# Mus musculus Blm (RecQ-like DNA helicase BLM)

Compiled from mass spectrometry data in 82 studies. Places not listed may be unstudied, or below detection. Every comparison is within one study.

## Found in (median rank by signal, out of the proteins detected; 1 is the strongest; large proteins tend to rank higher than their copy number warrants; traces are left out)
IMG microglial cells: rank 2500 of 8300 (1 study)
B cells: rank 2400 of 7500 (1 study)
Th17 cells: rank 2200 of 6000 (1 study)
blood progenitor cells: rank 2600 of 8300 (1 study)
lymph node T cells: rank 2400 of 7000 (1 study)
spermatocytes: rank 2500 of 7000 (1 study)
NSC-34 cells: rank 2600 of 6300 (1 study)
embryo: rank 2400 of 5400 (2 studies)
preCFU-E bone marrow progenitors: rank 2200 of 4400 (1 study)
CD8+ T cells: rank 2800 of 7100 (5 studies, 1600 to 4600)
activated CD4+ T cells: rank 2500 of 4800 (1 study)
Th2 cells: rank 3100 of 7200 (2 studies, 2300 to 4000)
N9 microglia: rank 3000 of 6300 (1 study)
embryonic stem cells: rank 2700 of 5200 (19 studies, middle half 2400 to 3100)
gastruloids: rank 2700 of 5000 (1 study)
preMegE bone marrow progenitors: rank 2500 of 4200 (1 study)
pluripotent stem cells: rank 3200 of 7000 (1 study)
head: rank 2900 of 5800 (1 study)
anterior presomitic mesoderm: rank 3400 of 7500 (1 study)
retinal progenitor cells: rank 2700 of 4700 (1 study)
round spermatids: rank 3300 of 7000 (1 study)
posterior presomitic mesoderm: rank 3400 of 7400 (1 study)
testis: rank 3300 of 6700 (2 studies, 1900 to 4700)
CGR8 cells: rank 3200 of 6000 (1 study)
cortical GFP-negative cells: rank 2900 of 4700 (1 study)
somites: rank 3700 of 7500 (1 study)
spermatogonia: rank 3300 of 5900 (2 studies, 3200 to 3300)
B16-F10 cells: rank 3800 of 7400 (1 study)
γδT17 cells: rank 3500 of 6100 (1 study)
E0771 cells: rank 3600 of 6000 (1 study)
immortalized bone marrow-derived macrophages: rank 3400 of 5100 (1 study)
T cells: rank 4100 of 7400 (1 study)
ML-1 cells: rank 4100 of 7000 (1 study)
Neuro-2a cells: rank 4200 of 7200 (2 studies, 3900 to 4600)
cortical astrocytes: rank 4200 of 6500 (1 study)
MH22a cells: rank 4200 of 6300 (1 study)
spleen: rank 4900 of 8600 (2 studies, 4600 to 5200)
bone marrow inflammatory monocytes: rank 4400 of 6700 (1 study)
CD4+ T cells: rank 4600 of 7100 (3 studies, 4000 to 4800)
MIN6 cells: rank 5100 of 8300 (1 study)
activated B cells: rank 5000 of 7800 (2 studies, 4600 to 5500)
embryonic fibroblasts: rank 4900 of 7300 (2 studies, 4800 to 5000)

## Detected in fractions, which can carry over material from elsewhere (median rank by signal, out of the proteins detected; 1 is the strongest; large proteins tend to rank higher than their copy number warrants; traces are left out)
prefrontal cortex, synaptic membranes: rank 440 of 3100 (1 study)
hippocampus, synaptic membranes: rank 700 of 2900 (1 study)
embryonic stem cells, nuclear extract: rank 810 of 3800 (1 study)
cerebellum, synaptic membranes: rank 830 of 3000 (1 study)
embryonic stem cells, chromatin: rank 890 of 3400 (4 studies, 840 to 1200)
pluripotent stem cells, chromatin: rank 1200 of 5600 (1 study)
early differentiated embryonic stem cells, chromatin: rank 1100 of 4200 (1 study)

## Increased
LPS and IL-4 (24 h) vs naive — CD19+ B cells sorted from lymph nodes of adult C57BL/6 mice — 9.6x (n=3)
late G1 (high phospho-Rb) vs G0/early G1 (low phospho-Rb) — activated OT-1 CD8 T cells expanded in culture from mouse lymph nodes, fixed and sorted by cell cycle phase — 1.7x (n=3)
S phase vs late G1 phase — activated OT-1 CD8 T cells expanded in culture from mouse lymph nodes, fixed and sorted by cell cycle phase — 1.5x (n=3)
G2 and M phase vs late G1 phase — activated OT-1 CD8 T cells expanded in culture from mouse lymph nodes, fixed and sorted by cell cycle phase — 1.5x (n=3)
CD3/CD28 stimulation for 48 h vs not stimulated, Foxk1 knockout — CD8+ T cells from wild-type mice — 5.8x (n=4)
CYLD-deficient vs wild-type, day 4 of reprogramming — mouse embryonic fibroblasts and early iPSC colonies during reprogramming with Yamanaka factors — 2.6x (n=3)
day 3 vs day 0 of reprogramming, wild-type — mouse embryonic fibroblasts and early iPSC colonies during reprogramming with Yamanaka factors — 2.5x (n=3)
day 3 vs day 0 of reprogramming, CYLD-deficient — mouse embryonic fibroblasts and early iPSC colonies during reprogramming with Yamanaka factors — 2.9x (n=3)
lanifibranor (30 mg/kg, 21 days) vs vehicle — liver of female Lal-/- (lysosomal acid lipase-deficient) mice — 2.5x (n=4)
human aromatase overexpression (AROM+) vs wild type — testis of 11-month-old male mice — 2.6x (n=3)

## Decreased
Eif4a1 knockout vs wild type — splenic B cells from Cd23-cre mice activated for 24 h on CD40L-expressing feeder cells with IL-4 — 4.8x (n=3)
Myc knockout vs control — splenic follicular B cells from mice, sorted and activated in culture with anti-IgM and IL-4 for 24 h — 1.7x (n=3)
rapamycin vs no rapamycin, both with anti-IgM + anti-CD40 + IL-4 — primary B cells from mouse lymph nodes, activated in culture — 3x (n=3)
quizartinib (24 h) vs untreated — mouse Ba/F3 cells expressing FLT3-ITD with the insertion in the juxtamembrane domain — 1.8x (n=4)
Compound 27 Elovl1 inhibitor (5 days) vs vehicle — cytoplasmic fraction of bone marrow cells from INR leukemic mice co-cultured with bone marrow endothelial cells — 1.7x (n=3)
Ctu1 knockout vs control, both with 50 nM rapamycin — mouse EPP2 pancreatic cancer cells with doxycycline-induced Cas9 — 2x (n=5)
Elp3 knockout vs control, both with 50 nM rapamycin — mouse EPP2 pancreatic cancer cells with doxycycline-induced Cas9 — 1.9x (n=5)
50 nM rapamycin (40 h) vs DMSO in Ctu1 knockout cells — mouse EPP2 pancreatic cancer cells with doxycycline-induced Cas9 — 1.7x (n=5)
late 2-cell embryo vs late 1-cell embryo — mouse oocytes and preimplantation embryos — 2.6x (n=3)
IgE and IL-4 vs untreated — cultured primary mouse mast cells — 1.5x (n=4)
IgE, IL-4 and IL-33 vs untreated — cultured primary mouse mast cells — 2.2x (n=4)
round spermatids vs late diplotene spermatocytes — sorted male germ cells from mouse testis — 1.5x (n=3)
fluvastatin pre-treatment vs none, both LPS + IL-4 in normal medium — splenic B cells from adult C57BL/6J mice — 1.5x (n=4)
fluvastatin pre-treatment vs none, both LPS + IL-4 in cholesterol-free medium — splenic B cells from adult C57BL/6J mice — 1.9x (n=4)

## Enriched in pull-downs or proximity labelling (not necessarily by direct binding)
HA-IKZF1 wild-type pull-down vs control cells pull-down — anti-HA pull-downs from mouse B3 pre-B cells — 35x (n=3)
V5-ETV1 anti-V5 pull-down vs V5 peptide-competed control — anti-V5 immunoprecipitates from mouse embryonic fibroblasts expressing V5-tagged ETV1 — 30x (n=2)
Mta2-GFP pull-down vs untagged control pull-down — anti-GFP pull-downs from nuclear extracts of mouse E14 embryonic stem cells — quantified only in Mta2 bait (n=3, technical repeats)
Mta2-GFP pull-down vs untagged control pull-down, both after Mbd3 deletion — anti-GFP pull-downs from nuclear extracts of mouse E14 embryonic stem cells — quantified only in Mta2 bait Mbd3 deleted (n=3, technical repeats)
H3K9me3-targeted ProtA-Turbo vs IgG-targeted control, in Suv39h wild-type cells — streptavidin pull-downs after antibody-targeted ProtA-Turbo biotinylation in mouse embryonic stem cells — 2x (n=2)
Biotin-pd7SK pull-down vs scrambled Biotin-scr control — streptavidin pull-downs with biotinylated RNA oligonucleotides from lysate of mouse NSC-34 cells — 90x (n=3)
KLF5 antibody pull-down vs IgG control — anti-KLF5 and control IgG immunoprecipitations from mouse trophoblast stem cells — quantified only in TSC KLF5 (n=3)

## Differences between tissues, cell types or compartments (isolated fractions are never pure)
GFP-positive interneurons vs GFP-negative cells, both sham — Mus musculus — 3.1x higher (n=6)

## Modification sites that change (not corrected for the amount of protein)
S1416 phosphorylation (O88700): etoposide (0.5 µM, 4 h) vs untreated — mouse embryonic stem cells grown in SILAC medium — 10x lower (n=2)
S247 phosphorylation (O88700): etoposide (0.5 µM, 4 h) vs untreated — mouse embryonic stem cells grown in SILAC medium — 2.2x lower (n=2)
S260 phosphorylation (O88700): Ybx1 shRNA knockdown vs non-targeting shRNA — mouse Ba/F3 pro-B cells expressing JAK2 V617F — 1.5x lower (n=4)
S439 phosphorylation (O88700): quizartinib (24 h) vs untreated — mouse Ba/F3 cells expressing FLT3-ITD with the insertion in the juxtamembrane domain — 2.9x lower (n=4)